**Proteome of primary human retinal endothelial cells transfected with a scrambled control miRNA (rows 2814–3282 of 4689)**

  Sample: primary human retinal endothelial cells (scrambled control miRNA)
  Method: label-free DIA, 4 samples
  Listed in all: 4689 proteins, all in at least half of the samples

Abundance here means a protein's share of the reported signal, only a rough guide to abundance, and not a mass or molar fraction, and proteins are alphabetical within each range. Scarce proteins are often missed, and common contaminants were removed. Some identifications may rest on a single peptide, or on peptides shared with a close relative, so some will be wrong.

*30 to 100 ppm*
gene name	protein id	protein
AARS2	Q5JTZ9	Alanine--tRNA ligase, mitochondrial
ACOT1	Q86TX2	Acyl-coenzyme A thioesterase 1
ADNP	Q9H2P0	Activity-dependent neuroprotector homeobox protein
ADPGK	Q9BRR6	ADP-dependent glucokinase
AKAP17A	Q02040	A-kinase anchor protein 17A
AKAP8L	Q9ULX6	A-kinase anchor protein 8-like
ALDH6A1	Q02252	Methylmalonate-semialdehyde/malonate-semialdehyde dehydrogenase [acylating], mitochondrial
ANAPC7	Q9UJX3	Anaphase-promoting complex subunit 7
AP1S1	P61966	AP-1 complex subunit sigma-1A
APPL1	Q9UKG1	DCC-interacting protein 13-alpha
ARIH1	Q9Y4X5	E3 ubiquitin-protein ligase ARIH1
ARPP19	P56211	cAMP-regulated phosphoprotein 19
B3GAT3	O94766	Galactosylgalactosylxylosylprotein 3-beta-glucuronosyltransferase 3
BABAM2	Q9NXR7	BRISC and BRCA1-A complex member 2
BCKDHA	P12694	2-oxoisovalerate dehydrogenase subunit alpha, mitochondrial
BOD1L1	Q8NFC6	Biorientation of chromosomes in cell division protein 1-like 1
CACNA2D1	P54289	Voltage-dependent calcium channel subunit alpha-2/delta-1
CC2D1A	Q6P1N0	Coiled-coil and C2 domain-containing protein 1A
CCDC25	Q86WR0	Coiled-coil domain-containing protein 25
CCNT1	O60563	Cyclin-T1
CDS2	O95674	Phosphatidate cytidylyltransferase 2
CERT1	Q9Y5P4	Ceramide transfer protein
CHCHD1	Q96BP2	Small ribosomal subunit protein mS37
CHD1	O14646	Chromodomain-helicase-DNA-binding protein 1
CHD3	Q12873	Chromodomain-helicase-DNA-binding protein 3
CHRAC1	Q9NRG0	Chromatin accessibility complex protein 1
CLIP1	P30622	CAP-Gly domain-containing linker protein 1
CLPTM1L	Q96KA5	Lipid scramblase CLPTM1L
CNOT9	Q92600	CCR4-NOT transcription complex subunit 9
COBLL1	Q53SF7	Cordon-bleu protein-like 1
CRNKL1	Q9BZJ0	Crooked neck-like protein 1
DBR1	Q9UK59	Lariat debranching enzyme
DCTN2	Q13561	Dynactin subunit 2
DDRGK1	Q96HY6	DDRGK domain-containing protein 1
DDX52	Q9Y2R4	Probable ATP-dependent RNA helicase DDX52
DDX54	Q8TDD1	ATP-dependent RNA helicase DDX54
DECR2	Q9NUI1	Peroxisomal 2,4-dienoyl-CoA reductase [(3E)-enoyl-CoA-producing]
DENND10	Q8TCE6	DENN domain-containing protein 10
DGKZ	Q13574	Diacylglycerol kinase zeta
DLC1	Q96QB1	Rho GTPase-activating protein 7
DNAJC17	Q9NVM6	DnaJ homolog subfamily C member 17
DNAJC21	Q5F1R6	DnaJ homolog subfamily C member 21
DUSP12	Q9UNI6	Dual specificity protein phosphatase 12
EIF3K	Q9UBQ5	Eukaryotic translation initiation factor 3 subunit K
EIF4G3	O43432	Eukaryotic translation initiation factor 4 gamma 3
ELOB	Q15370	Elongin-B
ENTPD1	P49961	Ectonucleoside triphosphate diphosphohydrolase 1
ENY2	Q9NPA8	Transcription and mRNA export factor ENY2
EPB41L5	Q9HCM4	Band 4.1-like protein 5
EPHA2	P29317	Ephrin type-A receptor 2
ERLEC1	Q96DZ1	Endoplasmic reticulum lectin 1
EXOC8	Q8IYI6	Exocyst complex component 8
EXOSC5	Q9NQT4	Exosome complex component RRP46
FAHD2A	Q96GK7	Oxaloacetate tautomerase FAHD2A, mitochondrial
FAR2	Q96K12	Fatty acyl-CoA reductase 2
FKBP15	Q5T1M5	FK506-binding protein 15
FOCAD	Q5VW36	Focadhesin
FTSJ1	Q9UET6	tRNA (cytidine(32)/guanosine(34)-2'-O)-methyltransferase
GCAT	O75600	2-amino-3-ketobutyrate coenzyme A ligase, mitochondrial
GJA1	P17302	Gap junction alpha-1 protein
GLIPR2	Q9H4G4	Golgi-associated plant pathogenesis-related protein 1
GNE	Q9Y223	Bifunctional UDP-N-acetylglucosamine 2-epimerase/N-acetylmannosamine kinase
GNPDA2	Q8TDQ7	Glucosamine-6-phosphate deaminase 2
GOLPH3	Q9H4A6	Golgi phosphoprotein 3
GTF2H3	Q13889	General transcription factor IIH subunit 3
GTF3C1	Q12789	General transcription factor 3C polypeptide 1
GTPBP6	O43824	Putative GTP-binding protein 6
HMGCL	P35914	Hydroxymethylglutaryl-CoA lyase, mitochondrial
HMOX1	P09601	Heme oxygenase 1
HSPA12B	Q96MM6	Heat shock 70 kDa protein 12B
HTRA2	O43464	Serine protease HTRA2, mitochondrial
IDI1	Q13907	Isopentenyl-diphosphate Delta-isomerase 1
IFITM2	Q01629	Interferon-induced transmembrane protein 2
INTS11	Q5TA45	Integrator complex subunit 11
KCMF1	Q9P0J7	E3 ubiquitin-protein ligase KCMF1
KRAS	P01116	GTPase KRas
KTI12	Q96EK9	Protein KTI12 homolog
LACTB	P83111	Serine beta-lactamase-like protein LACTB, mitochondrial
LACTB2	Q53H82	Endoribonuclease LACTB2
LAS1L	Q9Y4W2	Ribosomal biogenesis protein LAS1L
LIMD2	Q9BT23	LIM domain-containing protein 2
LIPG	Q9Y5X9	Endothelial lipase
LNPEP	Q9UIQ6	Leucyl-cystinyl aminopeptidase
LRSAM1	Q6UWE0	E3 ubiquitin-protein ligase LRSAM1
LSM14A	Q8ND56	Protein LSM14 homolog A
LSM3	P62310	U6 snRNA-associated Sm-like protein LSm3
LSM8	O95777	U6 snRNA-associated Sm-like protein LSm8
LYN	P07948	Tyrosine-protein kinase Lyn
MAIP1	Q8WWC4	m-AAA protease-interacting protein 1, mitochondrial
MAP3K11	Q16584	Mitogen-activated protein kinase kinase kinase 11
MARK2	Q7KZI7	Serine/threonine-protein kinase MARK2
MCCC2	Q9HCC0	Methylcrotonoyl-CoA carboxylase beta chain, mitochondrial
MDK	P21741	Midkine
MEX3B/MEX3D	Q6ZN04	RNA-binding protein MEX3B
MFAP1	P55081	Microfibrillar-associated protein 1
MGLL	Q99685	Monoglyceride lipase
MINK1	Q8N4C8	Misshapen-like kinase 1
MKRN2	Q9H000	E3 ubiquitin-protein ligase makorin-2
MMTAG2	Q9BU76	Multiple myeloma tumor-associated protein 2
MPP1	Q00013	55 kDa erythrocyte membrane protein
MPST	P25325	3-mercaptopyruvate sulfurtransferase
MRPL27	Q9P0M9	Large ribosomal subunit protein bL27m
MRPS12	O15235	Small ribosomal subunit protein uS12m
MRPS21	P82921	Small ribosomal subunit protein bS21m
MTCH1	Q9NZJ7	Mitochondrial carrier homolog 1
MTMR6	Q9Y217	Phosphatidylinositol-3,5-bisphosphate 3-phosphatase MTMR6
MTOR	P42345	Serine/threonine-protein kinase mTOR
NBN	O60934	Nibrin
NCAPG	Q9BPX3	Condensin complex subunit 3
NEDD1	Q8NHV4	Protein NEDD1
NGDN	Q8NEJ9	Neuroguidin
NHERF2	Q15599	Na(+)/H(+) exchange regulatory cofactor NHE-RF2
NHSL2	Q5HYW2	NHS-like protein 2
NLE1	Q9NVX2	Notchless protein homolog 1
NOL9	Q5SY16	Polynucleotide 5'-hydroxyl-kinase NOL9
NUP43	Q8NFH3	Nucleoporin Nup43
OTULIN	Q96BN8	Ubiquitin thioesterase otulin
PALS1	Q8N3R9	Protein PALS1
PBK	Q96KB5	Lymphokine-activated killer T-cell-originated protein kinase
PCDH1	Q08174	Protocadherin-1
PCM1	Q15154	Pericentriolar material 1 protein
PDCD6	O75340	Programmed cell death protein 6
PDK1	Q15118	[Pyruvate dehydrogenase (acetyl-transferring)] kinase isozyme 1, mitochondrial
PDP1	Q9P0J1	[Pyruvate dehydrogenase [acetyl-transferring]]-phosphatase 1, mitochondrial
PFDN2	Q9UHV9	Prefoldin subunit 2
PI4K2A	Q9BTU6	Phosphatidylinositol 4-kinase type 2-alpha
PIN4	Q9Y237	Peptidyl-prolyl cis-trans isomerase NIMA-interacting 4
POGLUT2	Q6UW63	Protein O-glucosyltransferase 2
POLR1F	Q3B726	DNA-directed RNA polymerase I subunit RPA43
POLR1G	O15446	DNA-directed RNA polymerase I subunit RPA34
PPIL2	Q13356	RING-type E3 ubiquitin-protein ligase PPIL2
PPIL4	Q8WUA2	Peptidyl-prolyl cis-trans isomerase-like 4
PPP6R2	O75170	Serine/threonine-protein phosphatase 6 regulatory subunit 2
PREX1	Q8TCU6	Phosphatidylinositol 3,4,5-trisphosphate-dependent Rac exchanger 1 protein
PRPS2	P11908	Ribose-phosphate pyrophosphokinase 2
PSAP	P07602	Prosaposin
PSMD10	O75832	26S proteasome non-ATPase regulatory subunit 10
PTCD3	Q96EY7	Small ribosomal subunit protein mS39
PTMA	P06454	Prothymosin alpha
RAB12	Q6IQ22	Ras-related protein Rab-12
RAB8B	Q92930	Ras-related protein Rab-8B
RABGAP1	Q9Y3P9	Rab GTPase-activating protein 1
RAP1GDS1	P52306	Rap1 GTPase-GDP dissociation stimulator 1
RBM7	Q9Y580	RNA-binding protein 7
RBPJ	Q06330	Recombining binding protein suppressor of hairless
RCE1	Q9Y256	CAAX prenyl protease 2
RFK	Q969G6	Riboflavin kinase
RNMT	O43148	mRNA cap guanine-N(7) methyltransferase
RPF2	Q9H7B2	Ribosome production factor 2 homolog
RPS19BP1	Q86WX3	Active regulator of SIRT1
RRP7A	Q9Y3A4	Ribosomal RNA-processing protein 7 homolog A
SASH1	O94885	SAM and SH3 domain-containing protein 1
SH2D3C	Q8N5H7	SH2 domain-containing protein 3C
SH3BP4	Q9P0V3	SH3 domain-binding protein 4
SH3GLB2	Q9NR46	Endophilin-B2
SHPK	Q9UHJ6	Sedoheptulokinase
SLC27A4	Q6P1M0	Long-chain fatty acid transport protein 4
SLC2A3/SLC2A14	P11169	Solute carrier family 2, facilitated glucose transporter member 3
SLC30A7	Q8NEW0	Zinc transporter 7
SNRK	Q9NRH2	SNF-related serine/threonine-protein kinase
SNRPF	P62306	Small nuclear ribonucleoprotein F
SPOCK1	Q08629	Testican-1
STK10	O94804	Serine/threonine-protein kinase 10
STX16	O14662	Syntaxin-16
SUPV3L1	Q8IYB8	ATP-dependent RNA helicase SUPV3L1, mitochondrial
SYVN1	Q86TM6	E3 ubiquitin-protein ligase synoviolin
TACO1	Q9BSH4	Translational activator of cytochrome c oxidase 1
TANC1	Q9C0D5	Protein TANC1
TAPBP	O15533	Tapasin
TBC1D15	Q8TC07	TBC1 domain family member 15
TBK1	Q9UHD2	Serine/threonine-protein kinase TBK1
TFIP11	Q9UBB9	Tuftelin-interacting protein 11
TMA16	Q96EY4	Translation machinery-associated protein 16
TMBIM6	P55061	Bax inhibitor 1
TMED4	Q7Z7H5	Transmembrane emp24 domain-containing protein 4
TMEM11	P17152	Transmembrane protein 11, mitochondrial
TMEM65	Q6PI78	Transmembrane protein 65
TMX4	Q9H1E5	Thioredoxin-related transmembrane protein 4
TPM3	P06753	Tropomyosin alpha-3 chain
TPM4	P67936	Tropomyosin alpha-4 chain
TRADD	Q15628	Tumor necrosis factor receptor type 1-associated DEATH domain protein
TRIM3	O75382	Tripartite motif-containing protein 3
TRIP4	Q15650	Activating signal cointegrator 1
TRNT1	Q96Q11	CCA tRNA nucleotidyltransferase 1, mitochondrial
TTYH3	Q9C0H2	Protein tweety homolog 3
UACA	Q9BZF9	Uveal autoantigen with coiled-coil domains and ankyrin repeats
UBASH3B	Q8TF42	Ubiquitin-associated and SH3 domain-containing protein B
UBE2Z	Q9H832	Ubiquitin-conjugating enzyme E2 Z
UBE3A	Q05086	Ubiquitin-protein ligase E3A
UEVLD	Q8IX04	Ubiquitin-conjugating enzyme E2 variant 3
UFC1	Q9Y3C8	Ubiquitin-fold modifier-conjugating enzyme 1
UHRF2	Q96PU4	E3 ubiquitin-protein ligase UHRF2
USP28	Q96RU2	Ubiquitin carboxyl-terminal hydrolase 28
VPS13C	Q709C8	Intermembrane lipid transfer protein VPS13C
WASF2	Q9Y6W5	Actin-binding protein WASF2
WASHC3	Q9Y3C0	WASH complex subunit 3
WDFY3	Q8IZQ1	WD repeat and FYVE domain-containing protein 3
WDR26	Q9H7D7	WD repeat-containing protein 26
WDR6	Q9NNW5	tRNA (34-2'-O)-methyltransferase regulator WDR6
WIPF1	O43516	WAS/WASL-interacting protein family member 1
XAB2	Q9HCS7	Pre-mRNA-splicing factor SYF1
YIPF3	Q9GZM5	Protein YIPF3
ZMYND8	Q9ULU4	MYND-type zinc finger-containing chromatin reader ZMYND8
ZNF346	Q9UL40	Zinc finger protein 346

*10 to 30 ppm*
symbol	accession	protein name
AATF	Q9NY61	Protein AATF
ABCB6	Q9NP58	ATP-binding cassette sub-family B member 6
ABCC4	O15439	ATP-binding cassette sub-family C member 4
ABHD16A	O95870	Phosphatidylserine lipase ABHD16A
ABRAXAS2	Q15018	BRISC complex subunit Abraxas 2
ACVRL1	P37023	Activin receptor type-1-like
ACYP1	P07311	Acylphosphatase-1
AGPAT5	Q9NUQ2	1-acyl-sn-glycerol-3-phosphate acyltransferase epsilon
AKR1C3	P42330	Aldo-keto reductase family 1 member C3
ALDH4A1	P30038	Delta-1-pyrroline-5-carboxylate dehydrogenase, mitochondrial
ALG9	Q9H6U8	Alpha-1,2-mannosyltransferase ALG9
ARHGAP29	Q52LW3	Rho GTPase-activating protein 29
ARHGEF10	O15013	Rho guanine nucleotide exchange factor 10
ARMC1	Q9NVT9	Armadillo repeat-containing protein 1
ASAP2	O43150	Arf-GAP with SH3 domain, ANK repeat and PH domain-containing protein 2
ATG4B	Q9Y4P1	Cysteine protease ATG4B
ATP2C1	P98194	Calcium-transporting ATPase type 2C member 1
ATP8B1	O43520	Phospholipid-transporting ATPase IC
ATPAF1	Q5TC12	ATP synthase mitochondrial F1 complex assembly factor 1
ATRN	O75882	Attractin
AUP1	Q9Y679	Lipid droplet-regulating VLDL assembly factor AUP1
AVL9	Q8NBF6	Late secretory pathway protein AVL9 homolog
BAG5	Q9UL15	BAG family molecular chaperone regulator 5
BAZ1A	Q9NRL2	Bromodomain adjacent to zinc finger domain protein 1A
BAZ1B	Q9UIG0	Tyrosine-protein kinase BAZ1B
BET1	O15155	BET1 homolog
BIN3	Q9NQY0	Bridging integrator 3
C3orf38	Q5JPI3	Uncharacterized protein C3orf38
CARHSP1	Q9Y2V2	Calcium-regulated heat-stable protein 1
CARS2	Q9HA77	Probable cysteine--tRNA ligase, mitochondrial
CASP1	P29466	Caspase-1
CD82	P27701	CD82 antigen
CDC23	Q9UJX2	Cell division cycle protein 23 homolog
CDC27	P30260	Cell division cycle protein 27 homolog
CDK13	Q14004	Cyclin-dependent kinase 13
CDK5	Q00535	Cyclin-dependent kinase 5
CETN2	P41208	Centrin-2
CFDP1	Q9UEE9	Craniofacial development protein 1
CHAMP1	Q96JM3	Chromosome alignment-maintaining phosphoprotein 1
CHMP6	Q96FZ7	Charged multivesicular body protein 6
CMSS1	Q9BQ75	Protein CMSS1
CNBP	P62633	CCHC-type zinc finger nucleic acid binding protein
CNPY2	Q9Y2B0	Protein canopy homolog 2
CNRIP1	Q96F85	CB1 cannabinoid receptor-interacting protein 1
COMMD4	Q9H0A8	COMM domain-containing protein 4
COX20	Q5RI15	Cytochrome c oxidase assembly protein COX20, mitochondrial
COX5B	P10606	Cytochrome c oxidase subunit 5B, mitochondrial
CREBBP	Q92793	CREB-binding protein
CTDP1	Q9Y5B0	RNA polymerase II subunit A C-terminal domain phosphatase
CTU1	Q7Z7A3	Cytoplasmic tRNA 2-thiolation protein 1
CUTC	Q9NTM9	Copper homeostasis protein cutC homolog
CYB5R4	Q7L1T6	Cytochrome b5 reductase 4
DAPK3	O43293	Death-associated protein kinase 3
DBI	P07108	Acyl-CoA-binding protein
DCAF8	Q5TAQ9	DDB1- and CUL4-associated factor 8
DCK	P27707	Deoxycytidine kinase
DDAH2	O95865	Putative hydrolase DDAH2
DDX31	Q9H8H2	ATP-dependent DNA helicase DDX31
DHX36	Q9H2U1	ATP-dependent DNA/RNA helicase DHX36
DIPK2A	Q8NDZ4	Divergent protein kinase domain 2A
DNAJC19	Q96DA6	Mitochondrial import inner membrane translocase subunit TIM14
DNTTIP2	Q5QJE6	Deoxynucleotidyltransferase terminal-interacting protein 2
DOCK1	Q14185	Dedicator of cytokinesis protein 1
DOLPP1	Q86YN1	Dolichyldiphosphatase 1
DR1	Q01658	Protein Dr1
EGLN1	Q9GZT9	Egl nine homolog 1
EHBP1L1	Q8N3D4	EH domain-binding protein 1-like protein 1
EXOG	Q9Y2C4	Nuclease EXOG, mitochondrial
EXOSC1	Q9Y3B2	Exosome complex component CSL4
EXT2	Q93063	Exostosin-2
FAF1	Q9UNN5	FAS-associated factor 1
FAH	P16930	Fumarylacetoacetase
FAM91A1	Q658Y4	Protein FAM91A1
FCGRT	P55899	IgG receptor FcRn large subunit p51
FOXRED1	Q96CU9	FAD-dependent oxidoreductase domain-containing protein 1
FYN	P06241	Tyrosine-protein kinase Fyn
GABARAPL2	P60520	Gamma-aminobutyric acid receptor-associated protein-like 2
GASK1B	Q6UWH4	Golgi-associated kinase 1B
GBA2	Q9HCG7	Non-lysosomal glucosylceramidase
GEMIN4	P57678	Gem-associated protein 4
GGA2	Q9UJY4	ADP-ribosylation factor-binding protein GGA2
GMIP	Q9P107	GEM-interacting protein
GNPAT	O15228	Dihydroxyacetone phosphate acyltransferase
GOLGA3	Q08378	Golgin subfamily A member 3
GOPC	Q9HD26	Golgi-associated PDZ and coiled-coil motif-containing protein
GOSR1	O95249	Golgi SNAP receptor complex member 1
GSK3A	P49840	Glycogen synthase kinase-3 alpha
GSTK1	Q9Y2Q3	Glutathione S-transferase kappa 1
GTF2B	Q00403	Transcription initiation factor IIB
GTF2E2	P29084	Transcription initiation factor IIE subunit beta
GTF3C4	Q9UKN8	General transcription factor 3C polypeptide 4
HDHD5	Q9BXW7	Haloacid dehalogenase-like hydrolase domain-containing 5
HIGD1A	Q9Y241	HIG1 domain family member 1A, mitochondrial
HPF1	Q9NWY4	Histone PARylation factor 1
HYCC1	Q9BYI3	Hyccin
ICMT	O60725	Protein-S-isoprenylcysteine O-methyltransferase
IGFBP4	P22692	Insulin-like growth factor-binding protein 4
INTS13	Q9NVM9	Integrator complex subunit 13
INTS3	Q68E01	Integrator complex subunit 3
KDR	P35968	Vascular endothelial growth factor receptor 2
KHNYN	O15037	Protein KHNYN
KLHL9/KLHL13	Q9P2J3	Kelch-like protein 9
KRR1	Q13601	KRR1 small subunit processome component homolog
LAMB2	P55268	Laminin subunit beta-2
LARP7	Q4G0J3	La-related protein 7
LENG8	Q96PV6	Leukocyte receptor cluster member 8
LIN7C	Q9NUP9	Protein lin-7 homolog C
LLGL1	Q15334	Lethal(2) giant larvae protein homolog 1
LMO7	Q8WWI1	LIM domain only protein 7
LRP10	Q7Z4F1	Low-density lipoprotein receptor-related protein 10
LTBP3	Q9NS15	Latent-transforming growth factor beta-binding protein 3
LTN1	O94822	E3 ubiquitin-protein ligase listerin
LTV1	Q96GA3	Protein LTV1 homolog
LYRM7	Q5U5X0	Complex III assembly factor LYRM7
LYVE1	Q9Y5Y7	Lymphatic vessel endothelial hyaluronic acid receptor 1
MACROD1	Q9BQ69	ADP-ribose glycohydrolase MACROD1
MAGED1	Q9Y5V3	Melanoma-associated antigen D1
MAP3K7	O43318	Mitogen-activated protein kinase kinase kinase 7
MARCHF5	Q9NX47	E3 ubiquitin-protein ligase MARCHF5
MARVELD1	Q9BSK0	MARVEL domain-containing protein 1
MBD3	O95983	Methyl-CpG-binding domain protein 3
MECP2	P51608	Methyl-CpG-binding protein 2
METTL14	Q9HCE5	N(6)-adenosine-methyltransferase non-catalytic subunit METTL14
METTL3	Q86U44	N(6)-adenosine-methyltransferase catalytic subunit METTL3
MFF	Q9GZY8	Mitochondrial fission factor
MFGE8	Q08431	Lactadherin
MFN1	Q8IWA4	Mitofusin-1
MFN2	O95140	Mitofusin-2
MIX23	Q4VC31	Protein MIX23
MMAB	Q96EY8	Corrinoid adenosyltransferase MMAB
MMUT	P22033	Methylmalonyl-CoA mutase, mitochondrial
MRPS10	P82664	Small ribosomal subunit protein uS10m
MRPS14	O60783	Small ribosomal subunit protein uS14m
MRPS30	Q9NP92	Large ribosomal subunit protein mL65
MSMO1	Q15800	Methylsterol monooxygenase 1
MT-ND5	P03915	NADH-ubiquinone oxidoreductase chain 5
MTFP1	Q9UDX5	Mitochondrial fission process protein 1
MVK	Q03426	Mevalonate kinase
NAA35	Q5VZE5	N-alpha-acetyltransferase 35, NatC auxiliary subunit
NAV1	Q8NEY1	Neuron navigator 1
NBEAL2	Q6ZNJ1	Neurobeachin-like protein 2
NCDN	Q9UBB6	Neurochondrin
NDUFB3	O43676	NADH dehydrogenase [ubiquinone] 1 beta subcomplex subunit 3
NELFCD	Q8IXH7	Negative elongation factor C/D
NFATC2IP	Q8NCF5	NFATC2-interacting protein
NME7	Q9Y5B8	Nucleoside diphosphate kinase homolog 7
NPC1	O15118	NPC intracellular cholesterol transporter 1
NTMT1	Q9BV86	N-terminal Xaa-Pro-Lys N-methyltransferase 1
NUB1	Q9Y5A7	NEDD8 ultimate buster 1
NUDCD3	Q8IVD9	NudC domain-containing protein 3
NUDT14	O95848	Uridine diphosphate glucose pyrophosphatase NUDT14
NUDT3	O95989	Diphosphoinositol polyphosphate phosphohydrolase 1
NUP35	Q8NFH5	Nucleoporin NUP35
OSBPL11	Q9BXB4	Oxysterol-binding protein-related protein 11
OSTF1	Q92882	Osteoclast-stimulating factor 1
PACSIN3	Q9UKS6	Protein kinase C and casein kinase substrate in neurons protein 3
PAK1IP1	Q9NWT1	p21-activated protein kinase-interacting protein 1
PALLD	Q8WX93	Palladin
PARP12	Q9H0J9	Protein mono-ADP-ribosyltransferase PARP12
PBRM1	Q86U86	Protein polybromo-1
PCMTD1	Q96MG8	Protein-L-isoaspartate O-methyltransferase domain-containing protein 1
PCYOX1L	Q8NBM8	Prenylcysteine oxidase 1-like
PDCL	Q13371	Phosducin-like protein
PDE6D	O43924	Retinal rod rhodopsin-sensitive cGMP 3',5'-cyclic phosphodiesterase subunit delta
PDGFB	P01127	Platelet-derived growth factor subunit B
PDLIM3	Q53GG5	PDZ and LIM domain protein 3
PDS5B	Q9NTI5	Sister chromatid cohesion protein PDS5 homolog B
PEAK1	Q9H792	Inactive tyrosine-protein kinase PEAK1
PEF1	Q9UBV8	Peflin
PHC2	Q8IXK0	Polyhomeotic-like protein 2
PHF14	O94880	PHD finger protein 14
PHLDB2	Q86SQ0	Pleckstrin homology-like domain family B member 2
PHRF1	Q9P1Y6	PHD and RING finger domain-containing protein 1
PI4KA	P42356	Phosphatidylinositol 4-kinase alpha
PIK3C3	Q8NEB9	Phosphatidylinositol 3-kinase catalytic subunit type 3
PIP4K2B	P78356	Phosphatidylinositol 5-phosphate 4-kinase type-2 beta
PLP2	Q04941	Proteolipid protein 2
PMPCB	O75439	Mitochondrial-processing peptidase subunit beta
PNKP	Q96T60	Bifunctional polynucleotide phosphatase/kinase
PPIF	P30405	Peptidyl-prolyl cis-trans isomerase F, mitochondrial
PPOX	P50336	Protoporphyrinogen oxidase
PPP1R12C	Q9BZL4	Protein phosphatase 1 regulatory subunit 12C
PPP3CB	P16298	Serine/threonine-protein phosphatase 2B catalytic subunit beta isoform
PPP4C	P60510	Serine/threonine-protein phosphatase 4 catalytic subunit
PPWD1	Q96BP3	Peptidylprolyl isomerase domain and WD repeat-containing protein 1
PRCC	Q92733	Proline-rich protein PRCC
PREB	Q9HCU5	Guanine nucleotide-exchange factor SEC12
PRKCD	Q05655	Protein kinase C delta type
PRKCH	P24723	Protein kinase C eta type
PRORP	O15091	Mitochondrial ribonuclease P catalytic subunit
PRPF3	O43395	U4/U6 small nuclear ribonucleoprotein Prp3
PRTFDC1	Q9NRG1	Phosphoribosyltransferase domain-containing protein 1
PTX3	P26022	Pentraxin-related protein PTX3
PYCR3	Q53H96	Pyrroline-5-carboxylate reductase 3
RAB4A	P20338	Ras-related protein Rab-4A
RAB4B	P61018	Ras-related protein Rab-4B
RAPGEF2	Q9Y4G8	Rap guanine nucleotide exchange factor 2
RBBP5	Q15291	Retinoblastoma-binding protein 5
RBM6	P78332	RNA-binding protein 6
RCN3	Q96D15	Reticulocalbin-3
RETSAT	Q6NUM9	All-trans-retinol 13,14-reductase
RFC2	P35250	Replication factor C subunit 2
RIN2	Q8WYP3	Ras and Rab interactor 2
RIOX1	Q9H6W3	Ribosomal oxygenase 1
RNF20	Q5VTR2	E3 ubiquitin-protein ligase BRE1A
RPL7L1	Q6DKI1	Ribosomal protein uL30-like
RPTOR	Q8N122	Regulatory-associated protein of mTOR
RRP1	P56182	Ribosomal RNA processing protein 1 homolog A
RRP15	Q9Y3B9	RRP15-like protein
S100A16	Q96FQ6	Protein S100-A16
SACS	Q9NZJ4	Sacsin
SCAMP1	O15126	Secretory carrier-associated membrane protein 1
SEC62	Q99442	Translocation protein SEC62
SELENOT	P62341	Thioredoxin reductase-like selenoprotein T
SH3D19	Q5HYK7	SH3 domain-containing protein 19
SKIC3	Q6PGP7	Superkiller complex protein 3
SLC16A3	O15427	Monocarboxylate transporter 4
SLC25A20	O43772	Mitochondrial carnitine/acylcarnitine carrier protein
SLFN11	Q7Z7L1	Schlafen family member 11
SMAD4	Q13485	Mothers against decapentaplegic homolog 4
SMPD4	Q9NXE4	Sphingomyelin phosphodiesterase 4
SMURF2	Q9HAU4	E3 ubiquitin-protein ligase SMURF2
SNF8	Q96H20	Vacuolar-sorting protein SNF8
SNX18	Q96RF0	Sorting nexin-18
SPG21	Q9NZD8	Maspardin
SPPL2A	Q8TCT8	Signal peptide peptidase-like 2A
SQSTM1	Q13501	Sequestosome-1
STARD13	Q9Y3M8	StAR-related lipid transfer protein 13
STX4	Q12846	Syntaxin-4
TACC1	O75410	Transforming acidic coiled-coil-containing protein 1
TBC1D5	Q92609	TBC1 domain family member 5
TCEAL4	Q96EI5	Transcription elongation factor A protein-like 4
TEX10	Q9NXF1	Testis-expressed protein 10
TFB1M	Q8WVM0	Dimethyladenosine transferase 1, mitochondrial
TGFB1I1	O43294	Transforming growth factor beta-1-induced transcript 1 protein
TIMP3	P35625	Metalloproteinase inhibitor 3
TMEM126A	Q9H061	Transmembrane protein 126A
TMEM245	Q9H330	Transmembrane protein 245
TMEM30A	Q9NV96	Cell cycle control protein 50A
TMEM70	Q9BUB7	Transmembrane protein 70, mitochondrial
TNPO2	O14787	Transportin-2
TOE1	Q96GM8	Target of EGR1 protein 1
TRAF6	Q9Y4K3	TNF receptor-associated factor 6
TRIM16	O95361	Tripartite motif-containing protein 16
TRIM22	Q8IYM9	E3 ubiquitin-protein ligase TRIM22
TRMT2A	Q8IZ69	tRNA (uracil-5-)-methyltransferase homolog A
TTC28	Q96AY4	Tetratricopeptide repeat protein 28
TXNDC9	O14530	Thioredoxin domain-containing protein 9
UBA5	Q9GZZ9	Ubiquitin-like modifier-activating enzyme 5
UBE3C	Q15386	Ubiquitin-protein ligase E3C
UBP1	Q9NZI7	Upstream-binding protein 1
UFSP2	Q9NUQ7	Ufm1-specific protease 2
USP16	Q9Y5T5	Ubiquitin carboxyl-terminal hydrolase 16
UTP20	O75691	Small subunit processome component 20 homolog
VPS50	Q96JG6	Syndetin
VRK2	Q86Y07	Serine/threonine-protein kinase VRK2
WDR37	Q9Y2I8	WD repeat-containing protein 37
WDR4	P57081	tRNA (guanine-N(7)-)-methyltransferase non-catalytic subunit WDR4
WDR74	Q6RFH5	WD repeat-containing protein 74
WIPF2	Q8TF74	WAS/WASL-interacting protein family member 2
WIPI2	Q9Y4P8	WD repeat domain phosphoinositide-interacting protein 2
XPO4	Q9C0E2	Exportin-4
YTHDC2	Q9H6S0	3'-5' RNA helicase YTHDC2
ZC3H4	Q9UPT8	Zinc finger CCCH domain-containing protein 4
ZZEF1	O43149	Zinc finger ZZ-type and EF-hand domain-containing protein 1